## VTH1 (VPS10 homolog 1), Saccharomyces cerevisiae

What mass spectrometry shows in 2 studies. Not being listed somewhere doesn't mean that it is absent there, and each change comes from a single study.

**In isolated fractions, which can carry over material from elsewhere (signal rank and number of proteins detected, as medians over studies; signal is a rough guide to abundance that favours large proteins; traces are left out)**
* cultured cells, ER membranes, Elo3 immunoisolation — no. 330 of 2100 (1 study)
* cultured cells, ER membranes, Rtn1 immunoisolation — no. 370 of 2300 (1 study)
* cultured cells, vacuolar membrane — no. 600 of 2600 (1 study)

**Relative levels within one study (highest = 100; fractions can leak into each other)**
* fractions of cultured cells: ER membranes, Rtn1 immunoisolation 100, carbonate-washed membranes 43, crude membranes 24, whole 15

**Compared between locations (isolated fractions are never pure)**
* Elo3-isolated ER membranes vs whole cell lysate, in Saccharomyces cerevisiae cells expressing Elo3 bait grown in SCD complete medium: 13x higher (n=3)
* Rtn1-isolated ER membranes vs whole cell lysate, in Saccharomyces cerevisiae cells expressing Rtn1 bait grown in SCD complete medium: 11x higher (n=3)